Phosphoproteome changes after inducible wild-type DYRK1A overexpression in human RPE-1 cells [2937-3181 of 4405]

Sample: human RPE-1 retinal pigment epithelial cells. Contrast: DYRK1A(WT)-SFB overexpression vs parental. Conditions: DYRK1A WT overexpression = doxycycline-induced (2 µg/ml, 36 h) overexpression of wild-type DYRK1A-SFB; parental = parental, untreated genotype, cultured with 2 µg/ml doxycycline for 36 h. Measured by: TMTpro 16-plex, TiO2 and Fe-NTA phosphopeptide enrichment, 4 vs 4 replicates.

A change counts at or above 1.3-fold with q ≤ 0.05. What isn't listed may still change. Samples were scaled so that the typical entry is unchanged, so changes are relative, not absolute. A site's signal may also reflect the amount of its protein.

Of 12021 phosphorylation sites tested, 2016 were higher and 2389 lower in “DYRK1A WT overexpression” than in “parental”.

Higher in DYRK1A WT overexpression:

| gene | site | protein id | description | fold change | replicates agreeing |
| --- | --- | --- | --- | --- | --- |
| NUFIP2 | S112 | Q7Z417 | FMR1-interacting protein NUFIP2 | 1.5x | 4/4 |
| LIMA1 | S362 | Q9UHB6 | LIM domain and actin-binding protein 1 | 1.5x | 4/4 |
| ZC3HAV1 | S494 | Q7Z2W4 | Zinc finger CCCH-type antiviral protein 1 | 1.5x | 4/4 |
| RUSC2 | S536 | Q8N2Y8 | AP-4 complex accessory subunit RUSC2 | 1.5x | 4/4 |
| CDC42BPA | S1545 | Q5VT25 | Non-specific serine/threonine protein kinase | 1.5x | 4/4 |
| SLC1A5 | S535 | Q15758 | Neutral amino acid transporter B(0) | 1.5x | 4/4 |
| LMO7 | S1500 | Q8WWI1 | LIM domain only protein 7 | 1.5x | 4/4 |
| NEO1 | S1299 | Q92859 | Neogenin | 1.5x | 4/4 |
| ZNF692 | S231 | Q9BU19 | Zinc finger protein 692 | 1.5x | 4/4 |
| MIB1 | S416 | Q86YT6 | E3 ubiquitin-protein ligase MIB1 | 1.5x | 4/4 |
| DDA1 | S95 | Q9BW61 | DET1- and DDB1-associated protein 1 | 1.5x | 4/4 |
| PRRC2A | S1089 | P48634 | Protein PRRC2A | 1.5x | 4/4 |
| NUP98 | T546 | P52948 | Nuclear pore complex protein Nup98-Nup96 | 1.5x | 4/4 |
| KTN1 | S77 | Q86UP2 | Kinectin | 1.5x | 4/4 |
| TRPS1 | S1081 | Q9UHF7 | Zinc finger transcription factor Trps1 | 1.5x | 4/4 |
| CNTN1 | S447 | Q12860 | Contactin-1 | 1.5x | 4/4 |
| SLTM | S344 | Q9NWH9 | SAFB-like transcription modulator | 1.5x | 4/4 |
| AKAP12 | S1328 | Q02952 | A-kinase anchor protein 12 | 1.5x | 4/4 |
| CDC5L | T411 | Q99459 | Cell division cycle 5-like protein | 1.5x | 4/4 |
| FNBP4 | S464 | Q8N3X1 | Formin-binding protein 4 | 1.5x | 4/4 |
| RBM14 | T206 | Q96PK6 | RNA-binding protein 14 | 1.5x | 4/4 |
| ARHGAP22 | S441 | Q7Z5H3 | Rho GTPase-activating protein 22 | 1.5x | 4/4 |
| VASP | T335 | P50552 | Vasodilator-stimulated phosphoprotein | 1.5x | 4/4 |
| ZC3HC1 | S410 | Q86WB0 | Nuclear-interacting partner of ALK | 1.5x | 4/4 |
| RER1 | S2 | O15258 | Protein RER1 | 1.5x | 4/4 |
| CMIP | S377 | Q8IY22 | C-Maf-inducing protein | 1.5x | 4/4 |
| TAOK1 | T669 | Q7L7X3 | Serine/threonine-protein kinase TAO1 | 1.5x | 4/4 |
| PCYT1A | S329 | P49585 | Choline-phosphate cytidylyltransferase A | 1.5x | 4/4 |
| SUGP2 | S277 | Q8IX01 | SURP and G-patch domain-containing protein 2 | 1.5x | 4/4 |
| ACIN1 | S328 | Q9UKV3 | Apoptotic chromatin condensation inducer in the nucleus | 1.5x | 4/4 |
| GMIP | S441 | Q9P107 | GEM-interacting protein | 1.5x | 4/4 |
| PLCE1 | S1709 | Q9P212 | 1-phosphatidylinositol 4,5-bisphosphate phosphodiesterase epsilon-1 | 1.5x | 4/4 |
| BICC1 | S612 | Q9H694 | Protein bicaudal C homolog 1 | 1.5x | 4/4 |
| EIF4G2 | T508 | P78344 | Eukaryotic translation initiation factor 4 gamma 2 | 1.5x | 4/4 |
| PHGDH | T78 | O43175 | D-3-phosphoglycerate dehydrogenase | 1.5x | 4/4 |
| ATG9A | S828 | Q7Z3C6 | Autophagy-related protein 9A | 1.5x | 4/4 |
| STX10 | S132 | O60499 | Syntaxin-10 | 1.5x | 4/4 |
| PRRC2C | S395 | Q9Y520 | Protein PRRC2C | 1.5x | 4/4 |
| PUM1 | S247 | Q14671 | Pumilio homolog 1 | 1.5x | 4/4 |
| NRBP1 | T431 | Q9UHY1 | Nuclear receptor-binding protein | 1.5x | 4/4 |
| ELFN2 | S472 | Q5R3F8 | Protein phosphatase 1 regulatory subunit 29 | 1.5x | 4/4 |
| SYN1 | Y326 and/or T329 and/or S330 | P17600 | Synapsin-1 | 1.5x | 4/4 |
| MAP1B | S1438 | P46821 | Microtubule-associated protein 1B | 1.5x | 4/4 |
| ABL1 | T692 | P00519 | Tyrosine-protein kinase ABL1 | 1.5x | 4/4 |
| BICC1 | S637 | Q9H694 | Protein bicaudal C homolog 1 | 1.5x | 4/4 |
| EIF2AK4 | T667 | Q9P2K8 | Eukaryotic translation initiation factor 2-alpha kinase 4 | 1.5x | 4/4 |
| CDKAL1 | S446 | Q5VV42 | Threonylcarbamoyladenosine tRNA methylthiotransferase | 1.5x | 4/4 |
| HIVEP3 | S2034 | Q5T1R4 | Transcription factor HIVEP3 | 1.5x | 4/4 |
| XPR1 | S668 | Q9UBH6 | Solute carrier family 53 member 1 | 1.5x | 4/4 |
| PPIP5K2 | S1006 | O43314 | Inositol hexakisphosphate and diphosphoinositol-pentakisphosphate kinase 2 | 1.5x | 4/4 |
| YEATS2 | S473 | Q9ULM3 | YEATS domain-containing protein 2 | 1.5x | 4/4 |
| SPTAN1 | S1217 | Q13813 | Spectrin alpha chain, non-erythrocytic 1 | 1.5x | 4/4 |
| USP10 | S211 | Q14694 | Ubiquitin carboxyl-terminal hydrolase 10 | 1.5x | 4/4 |
| CTNND1 | T869 | O60716 | Catenin delta-1 | 1.5x | 4/4 |
| GPR176 | S362 | Q14439 | G-protein coupled receptor 176 | 1.5x | 4/4 |
| MAP1B | T1503 | P46821 | Microtubule-associated protein 1B | 1.5x | 4/4 |
| BIN1 | S296 | O00499 | Myc box-dependent-interacting protein 1 | 1.5x | 4/4 |
| PNPLA6 | S354 | Q8IY17 | Neuropathy target esterase | 1.5x | 4/4 |
| SRRM2 | S1905 | Q9UQ35 | Serine/arginine repetitive matrix protein 2 | 1.5x | 4/4 |
| VWA3A | T847 | A6NCI4 | von Willebrand factor A domain-containing protein 3A | 1.5x | 4/4 |
| ATP11B | S1154 | Q9Y2G3 | Phospholipid-transporting ATPase IF | 1.5x | 4/4 |
| ELMSAN1 | S700 | A0A0A0MSU2 | ELM2 and SANT domain-containing protein 1 | 1.5x | 4/4 |
| SGTA | T81 | O43765 | Small glutamine-rich tetratricopeptide repeat-containing protein alpha | 1.5x | 4/4 |
| PRRC2A | S761 | P48634 | Protein PRRC2A | 1.5x | 4/4 |
| DNAJC30 | S39 | Q96LL9 | DnaJ homolog subfamily C member 30, mitochondrial | 1.5x | 4/4 |
| DDX21 | S13 | Q9NR30 | Nucleolar RNA helicase 2 | 1.5x | 4/4 |
| SRRM2 | S1579 | Q9UQ35 | Serine/arginine repetitive matrix protein 2 | 1.5x | 4/4 |
| EGFR | T648 | E9PFD7 | Receptor protein-tyrosine kinase | 1.5x | 4/4 |
| ELL2 | S305 | O00472 | RNA polymerase II elongation factor ELL2 | 1.5x | 4/4 |
| ABCC1 | S915 | P33527 | Multidrug resistance-associated protein 1 | 1.5x | 4/4 |
| RFFL | S229 | Q8WZ73 | E3 ubiquitin-protein ligase rififylin | 1.5x | 4/4 |
| SPECC1 | S317 | Q5M775 | Cytospin-B | 1.5x | 4/4 |
| UNC13B | S1251 | O14795 | Protein unc-13 homolog B | 1.5x | 4/4 |
| CHD3 | S713 | Q12873 | Chromodomain-helicase-DNA-binding protein 3 | 1.5x | 4/4 |
| RASAL2 | T620 | Q9UJF2 | Ras GTPase-activating protein nGAP | 1.5x | 4/4 |
| DLG4 | S295 | P78352 | Disks large homolog 4 | 1.5x | 4/4 |
| PHB2 | S267 | Q99623 | Prohibitin-2 | 1.5x | 4/4 |
| CTNNA1 | S668 | P35221 | Catenin alpha-1 | 1.5x | 4/4 |
| PER1 | S815 | O15534 | Period circadian protein homolog 1 | 1.5x | 4/4 |
| NSUN4 | S206 | Q96CB9 | 5-cytosine rRNA methyltransferase NSUN4 | 1.5x | 4/4 |
| SIPA1L3 | S100 | O60292 | Signal-induced proliferation-associated 1-like protein 3 | 1.5x | 4/4 |
| BET1 | S50 | O15155 | BET1 homolog | 1.5x | 4/4 |
| LMNA | S636 | P02545 | Prelamin-A/C | 1.5x | 4/4 |
| VASP | S314 | P50552 | Vasodilator-stimulated phosphoprotein | 1.5x | 4/4 |
| SCYL2 | S677 | Q6P3W7 | SCY1-like protein 2 | 1.5x | 4/4 |
| PELP1 | S734 | Q8IZL8 | Proline-, glutamic acid- and leucine-rich protein 1 | 1.5x | 4/4 |
| LMO7 | S1018 | Q8WWI1 | LIM domain only protein 7 | 1.5x | 4/4 |
| TNKS1BP1 | S1073 | Q9C0C2 | 182 kDa tankyrase-1-binding protein | 1.5x | 4/4 |
| FNBP1L | S295 | Q5T0N5 | Formin-binding protein 1-like | 1.5x | 4/4 |
| PTPRK | Y858 | Q15262 | Receptor-type tyrosine-protein phosphatase kappa | 1.5x | 4/4 |
| PFKFB3 | S461 | Q16875 | 6-phosphofructo-2-kinase/fructose-2,6-bisphosphatase 3 | 1.5x | 4/4 |
| ANKRD34A | T316 | Q69YU3 | Ankyrin repeat domain-containing protein 34A | 1.5x | 4/4 |
| SLC39A10 | T540 | Q9ULF5 | Zinc transporter ZIP10 | 1.5x | 4/4 |
| SENP3 | S212 | Q9H4L4 | Sentrin-specific protease 3 | 1.5x | 4/4 |
| SGTA | S305 | O43765 | Small glutamine-rich tetratricopeptide repeat-containing protein alpha | 1.5x | 4/4 |
| LARP1B | S340 | Q659C4 | La-related protein 1B | 1.5x | 4/4 |
| HSF1 | S303 | Q00613 | Heat shock factor protein 1 | 1.5x | 4/4 |
| PTOV1 | S34 | Q86YD1 | Prostate tumor-overexpressed gene 1 protein | 1.5x | 4/4 |
| SKIC2 | S256 | Q15477 | Superkiller complex protein 2 | 1.5x | 4/4 |
| PRRC2A | S1014 | P48634 | Protein PRRC2A | 1.5x | 4/4 |
| WDR26 | S121 | Q9H7D7 | WD repeat-containing protein 26 | 1.5x | 4/4 |
| HLA-A | S352 | P04439 | HLA class I histocompatibility antigen, A alpha chain | 1.5x | 4/4 |
| ACIN1 | S657 | Q9UKV3 | Apoptotic chromatin condensation inducer in the nucleus | 1.5x | 4/4 |
| MAP2K4 | S257 | P45985 | Dual specificity mitogen-activated protein kinase kinase 4 | 1.5x | 4/4 |
| RB1CC1 | S644 | Q8TDY2 | RB1-inducible coiled-coil protein 1 | 1.5x | 4/4 |
| SLC16A7 | S472 | O60669 | Monocarboxylate transporter 2 | 1.5x | 4/4 |
| TMEM233 | S7 | B4DJY2 | Transmembrane protein 233 | 1.5x | 4/4 |
| ZMYM2 | T1376 | Q9UBW7 | Zinc finger MYM-type protein 2 | 1.5x | 4/4 |
| RASAL2 | S841 | Q9UJF2 | Ras GTPase-activating protein nGAP | 1.5x | 4/4 |
| MYOF | S727 | Q9NZM1 | Myoferlin | 1.5x | 4/4 |
| DMXL2 | S1857 | Q8TDJ6 | DmX-like protein 2 | 1.5x | 4/4 |
| ARPC5 | S77 | O15511 | Actin-related protein 2/3 complex subunit 5 | 1.5x | 4/4 |
| CCDC33 | S698 | Q8N5R6 | Coiled-coil domain-containing protein 33 | 1.5x | 4/4 |
| NFIB | S265 | O00712 | Nuclear factor 1 | 1.5x | 4/4 |
| VAMP4 | S30 | O75379 | Vesicle-associated membrane protein 4 | 1.5x | 4/4 |
| ZMYM4 | S1547 | Q5VZL5 | Zinc finger MYM-type protein 4 | 1.5x | 4/4 |
| ARLN | S21 | Q8WVX3 | Sarcoplasmic/endoplasmic reticulum calcium ATPase regulator ARLN | 1.5x | 4/4 |
| RANBP2 | S2807 | P49792 | E3 SUMO-protein ligase RanBP2 | 1.5x | 4/4 |
| TTYH3 | S522 | Q9C0H2 | Protein tweety homolog 3 | 1.5x | 4/4 |
| PARD3B | S292 | A0A087WZG6 | Partitioning defective 3 homolog B | 1.5x | 4/4 |
| LRRFIP1 | S68 | Q32MZ4 | Leucine-rich repeat flightless-interacting protein 1 | 1.5x | 4/4 |
| ABCC1 | S916 | P33527 | Multidrug resistance-associated protein 1 | 1.5x | 4/4 |
| SLC4A1AP | S258 | Q9BWU0 | Kanadaptin | 1.5x | 4/4 |

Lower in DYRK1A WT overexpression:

| gene | residue | accession | description | fold change | replicates agreeing |
| --- | --- | --- | --- | --- | --- |
| PLEKHA6 | S842 | Q9Y2H5 | Pleckstrin homology domain-containing family A member 6 | 1.7x | 4/4 |
| DDX17 | S603 | A0A1W2PQ51 | Probable ATP-dependent RNA helicase DDX17 | 1.7x | 4/4 |
| C17orf75 | S395 | J9JIC5 | Protein Njmu-R1 | 1.7x | 4/4 |
| NSMCE3 | S64 | Q96MG7 | Non-structural maintenance of chromosomes element 3 homolog | 1.7x | 4/4 |
| PCM1 | S116 | Q15154 | Pericentriolar material 1 protein | 1.7x | 4/4 |
| SCAF1 | S548 | Q9H7N4 | Splicing factor, arginine/serine-rich 19 | 1.7x | 4/4 |
| VCL | S809 | P18206 | Vinculin | 1.7x | 4/4 |
| FANCD2 | S1407 | Q9BXW9 | Fanconi anemia group D2 protein | 1.7x | 4/4 |
| KNOP1 | S238 | Q1ED39 | Lysine-rich nucleolar protein 1 | 1.7x | 4/4 |
| NOP14 | S96 | P78316 | Nucleolar protein 14 | 1.7x | 4/4 |
| BOD1L1 | S2501 | Q8NFC6 | Biorientation of chromosomes in cell division protein 1-like 1 | 1.7x | 4/4 |
| ZNF576 | S23 | Q9H609 | Zinc finger protein 576 | 1.7x | 4/4 |
| EIF3K | S217 | Q9UBQ5 | Eukaryotic translation initiation factor 3 subunit K | 1.7x | 4/4 |
| ELP4 | S37 | Q96EB1 | Elongator complex protein 4 | 1.7x | 4/4 |
| STIP1 | S481 | P31948 | Stress-induced-phosphoprotein 1 | 1.7x | 4/4 |
| KLF10 | S249 | Q13118 | Krueppel-like factor 10 | 1.7x | 4/4 |
| POLD3 | S307 | Q15054 | DNA polymerase delta subunit 3 | 1.7x | 4/4 |
| NRP1 | T919 | O14786 | Neuropilin-1 | 1.7x | 4/4 |
| LMNA | S429 | P02545 | Prelamin-A/C | 1.7x | 4/4 |
| NOP2 | S786 | P46087 | 28S rRNA (cytosine(4447)-C(5))-methyltransferase | 1.7x | 4/4 |
| CSNK1D | S331 | P48730 | Casein kinase I isoform delta | 1.7x | 4/4 |
| ANAPC5 | S235 | Q9UJX4 | Anaphase-promoting complex subunit 5 | 1.7x | 4/4 |
| RBBP6 | S1179 | Q7Z6E9 | E3 ubiquitin-protein ligase RBBP6 | 1.7x | 4/4 |
| PHF3 | S1614 | Q92576 | PHD finger protein 3 | 1.7x | 4/4 |
| KAT7 | S52 | O95251 | Histone acetyltransferase KAT7 | 1.7x | 4/4 |
| RECQL | S634 | P46063 | ATP-dependent DNA helicase Q1 | 1.7x | 4/4 |
| HLTF | S635 | Q14527 | Helicase-like transcription factor | 1.7x | 4/4 |
| DDX21 | S89 | Q9NR30 | Nucleolar RNA helicase 2 | 1.7x | 4/4 |
| IRF2BP1 | S66 | Q8IU81 | Interferon regulatory factor 2-binding protein 1 | 1.7x | 4/4 |
| HIST1H2BN | S57 | U3KQK0 | Histone H2B | 1.7x | 4/4 |
| ARL6IP4 | S57 | Q66PJ3 | ADP-ribosylation factor-like protein 6-interacting protein 4 | 1.7x | 4/4 |
| ZCCHC11 | S49 | X6R5G7 | Terminal uridylyltransferase 4 | 1.7x | 4/4 |
| CEP350 | S1061 | Q5VT06 | Centrosome-associated protein 350 | 1.7x | 4/4 |
| KIF23 | T382 | Q02241 | Kinesin-like protein | 1.7x | 4/4 |
| CNKSR2 | S908 | Q8WXI2 | Connector enhancer of kinase suppressor of ras 2 | 1.7x | 4/4 |
| ATRX | S594 | P46100 | Transcriptional regulator ATRX | 1.7x | 4/4 |
| AHNAK | S3411 | Q09666 | Neuroblast differentiation-associated protein AHNAK | 1.7x | 4/4 |
| MN1 | S1081 | Q10571 | Transcriptional activator MN1 | 1.7x | 4/4 |
| HIVEP1 | S2326 | F5H212 | Zinc finger protein 40 | 1.7x | 4/4 |
| AHNAK | S1445 | Q09666 | Neuroblast differentiation-associated protein AHNAK | 1.7x | 4/4 |
| ANKRD17 | S1709 | O75179 | Ankyrin repeat domain-containing protein 17 | 1.7x | 4/4 |
| SPATS2L | S455 | Q9NUQ6 | SPATS2-like protein | 1.7x | 4/4 |
| EXOSC4 | S240 | Q9NPD3 | Exosome complex component RRP41 | 1.7x | 4/4 |
| MAP7D1 | S446 | Q3KQU3 | MAP7 domain-containing protein 1 | 1.7x | 4/4 |
| RBMXL3 | S58 | Q8N7X1 | RNA-binding motif protein, X-linked-like-3 | 1.7x | 4/4 |
| MED24 | S886 | O75448 | Mediator of RNA polymerase II transcription subunit 24 | 1.7x | 4/4 |
| LPIN1 | S294 | Q14693 | Phosphatidate phosphatase LPIN1 | 1.7x | 4/4 |
| BCL9L | S1480 | Q86UU0 | B-cell CLL/lymphoma 9-like protein | 1.7x | 4/4 |
| PHLPP1 | S118 | O60346 | PH domain leucine-rich repeat-containing protein phosphatase 1 | 1.7x | 4/4 |
| ATP8B1 | S1207 | O43520 | Phospholipid-transporting ATPase IC | 1.7x | 4/4 |
| SUN2 | S38 | Q9UH99 | SUN domain-containing protein 2 | 1.7x | 4/4 |
| ZFAND3 | S129 | Q9H8U3 | AN1-type zinc finger protein 3 | 1.7x | 4/4 |
| R3HCC1 | S236 | Q9Y3T6 | R3H and coiled-coil domain-containing protein 1 | 1.7x | 4/4 |
| SHROOM3 | S664 | Q8TF72 | Protein Shroom3 | 1.7x | 4/4 |
| DLG5 | S1000 | Q8TDM6 | Disks large homolog 5 | 1.7x | 4/4 |
| ARHGAP29 | S176 | Q52LW3 | Rho GTPase-activating protein 29 | 1.7x | 4/4 |
| CORO7-PAM16 | S465 | A0A0A6YYL4 | Coronin | 1.7x | 4/4 |
| MLF1 | S34 | P58340 | Myeloid leukemia factor 1 | 1.7x | 4/4 |
| RANBP1 | S60 | C9JJ34 | Ran-specific GTPase-activating protein | 1.7x | 4/4 |
| BAZ1B | S345 | Q9UIG0 | Tyrosine-protein kinase BAZ1B | 1.7x | 4/4 |
| RPS6KA1 | S380 | Q15418 | Ribosomal protein S6 kinase alpha-1 | 1.7x | 4/4 |
| CEP170B | S493 | J3KQR7 | Centrosomal protein of 170 kDa protein B | 1.7x | 4/4 |
| VIM | Y61 | P08670 | Vimentin | 1.7x | 4/4 |
| PCYT1A | S233 | P49585 | Choline-phosphate cytidylyltransferase A | 1.7x | 4/4 |
| RNPS1 | S4 | Q15287 | RNA-binding protein with serine-rich domain 1 | 1.7x | 4/4 |
| CBX8 | S311 | Q9HC52 | Chromobox protein homolog 8 | 1.7x | 4/4 |
| USP24 | S1943 | Q9UPU5 | Ubiquitin carboxyl-terminal hydrolase 24 | 1.7x | 4/4 |
| CDK17 | S180 | Q00537 | Cyclin-dependent kinase 17 | 1.7x | 4/4 |
| RBM15B | S552 | Q8NDT2 | Putative RNA-binding protein 15B | 1.7x | 4/4 |
| TAGLN2 | S185 | P37802 | Transgelin-2 | 1.7x | 4/4 |
| PLEKHA2 | S401 | Q9HB19 | Pleckstrin homology domain-containing family A member 2 | 1.7x | 4/4 |
| LMNA | S12 | P02545 | Prelamin-A/C | 1.7x | 4/4 |
| ITSN2 | S120 | A0A087WVF7 | Intersectin-2 | 1.7x | 4/4 |
| CARHSP1 | S52 | Q9Y2V2 | Calcium-regulated heat stable protein 1 | 1.7x | 4/4 |
| ARHGAP29 | S949 | Q52LW3 | Rho GTPase-activating protein 29 | 1.7x | 4/4 |
| TUBA1B | T56 | P68363 | Tubulin alpha-1B chain | 1.7x | 4/4 |
| AHNAK2 | S593 | Q8IVF2 | Protein AHNAK2 | 1.7x | 4/4 |
| NOP2 | S732 | P46087 | 28S rRNA (cytosine(4447)-C(5))-methyltransferase | 1.7x | 4/4 |
| C2CD3 | S2132 | Q4AC94 | C2 domain-containing protein 3 | 1.7x | 4/4 |
| PRKDC | S2612 | P78527 | DNA-dependent protein kinase catalytic subunit | 1.7x | 4/4 |
| SSX2IP | S536 and/or S540 | Q9Y2D8 | Afadin- and alpha-actinin-binding protein | 1.7x | 4/4 |
| BCAS3 | S570 | Q9H6U6 | Breast carcinoma-amplified sequence 3 | 1.7x | 4/4 |
| PCNT | S2177 | O95613 | Pericentrin | 1.7x | 4/4 |
| LMNA | S404 | P02545 | Prelamin-A/C | 1.7x | 4/4 |
| POC5 | S109 | Q8NA72 | Centrosomal protein POC5 | 1.7x | 4/4 |
| ARHGAP21 | S1099 | Q5T5U3 | Rho GTPase-activating protein 21 | 1.7x | 4/4 |
| HSPBP1 | S351 | Q9NZL4 | Hsp70-binding protein 1 | 1.7x | 4/4 |
| MAP7D3 | S524 | Q8IWC1 | MAP7 domain-containing protein 3 | 1.7x | 4/4 |
| EPS8L2 | S217 | Q9H6S3 | Epidermal growth factor receptor kinase substrate 8-like protein 2 | 1.7x | 4/4 |
| SMARCAL1 | S112 | Q9NZC9 | SWI/SNF-related matrix-associated actin-dependent regulator of chromatin subfamily A-like protein 1 | 1.7x | 4/4 |
| TBX2 | S360 | Q13207 | T-box transcription factor TBX2 | 1.7x | 4/4 |
| MICAL3 | S2002 | Q7RTP6 | [F-actin]-monooxygenase MICAL3 | 1.7x | 4/4 |
| DYNC1LI2 | S383 and/or S391 | O43237 | Cytoplasmic dynein 1 light intermediate chain 2 | 1.7x | 4/4 |
| CDC42EP4 | S64 | Q9H3Q1 | Cdc42 effector protein 4 | 1.7x | 4/4 |
| PHLDB2 | S200 | Q86SQ0 | Pleckstrin homology-like domain family B member 2 | 1.7x | 4/4 |
| UBXN7 | S288 | O94888 | UBX domain-containing protein 7 | 1.7x | 4/4 |
| MCM3AP | S538 | O60318 | Germinal-center associated nuclear protein | 1.7x | 4/4 |
| AHNAK | T5824 | Q09666 | Neuroblast differentiation-associated protein AHNAK | 1.6x | 4/4 |
| CSPP1 | S966 | Q1MSJ5 | Centrosome and spindle pole-associated protein 1 | 1.6x | 4/4 |
| LMNB2 | S419 | Q03252 | Lamin-B2 | 1.6x | 4/4 |
| MECOM | S726 | Q03112 | MDS1 and EVI1 complex locus protein EVI1 | 1.6x | 4/4 |
| TRIO | S2429 | O75962 | Triple functional domain protein | 1.6x | 4/4 |
| ACIN1 | S987 | Q9UKV3 | Apoptotic chromatin condensation inducer in the nucleus | 1.6x | 4/4 |
| CTTN | S113 | Q14247 | Src substrate cortactin | 1.6x | 4/4 |
| EBAG9 | S62 | O00559 | Receptor-binding cancer antigen expressed on SiSo cells | 1.6x | 4/4 |
| MAP3K20 | T628 | Q9NYL2 | Mitogen-activated protein kinase kinase kinase 20 | 1.6x | 4/4 |
| KIF2C | S166 | Q99661 | Kinesin-like protein KIF2C | 1.6x | 4/4 |
| MINPP1 | S482 | Q9UNW1 | Multiple inositol polyphosphate phosphatase 1 | 1.6x | 4/4 |
| ZZZ3 | S113 | Q8IYH5 | ZZ-type zinc finger-containing protein 3 | 1.6x | 4/4 |
| ZYX | S281 | Q15942 | Zyxin | 1.6x | 4/4 |
| AHNAK2 | S4642 | Q8IVF2 | Protein AHNAK2 | 1.6x | 4/4 |
| ISCU | S29 | Q9H1K1 | Iron-sulfur cluster assembly enzyme ISCU, mitochondrial | 1.6x | 4/4 |
| CCP110 | S372 | O43303 | Centriolar coiled-coil protein of 110 kDa | 1.6x | 4/4 |
| PAK1IP1 | S320 | Q9NWT1 | p21-activated protein kinase-interacting protein 1 | 1.6x | 4/4 |
| ANAPC1 | S377 | Q9H1A4 | Anaphase-promoting complex subunit 1 | 1.6x | 4/4 |
| SCAMP1 | S112 | O15126 | Secretory carrier-associated membrane protein 1 | 1.6x | 4/4 |
| SENP1 | S132 | Q9P0U3 | Sentrin-specific protease 1 | 1.6x | 4/4 |
| ANKRD11 | S1792 | Q6UB99 | Ankyrin repeat domain-containing protein 11 | 1.6x | 4/4 |
| SHMT2 | S266 | P34897 | Serine hydroxymethyltransferase, mitochondrial | 1.6x | 4/4 |
| ODF2 | S820 | Q5BJF6 | Outer dense fiber protein 2 | 1.6x | 4/4 |
| ARHGEF18 | S1202 | Q6ZSZ5 | Rho guanine nucleotide exchange factor 18 | 1.6x | 4/4 |
| USP28 | S375 | Q96RU2 | Ubiquitin carboxyl-terminal hydrolase | 1.6x | 4/4 |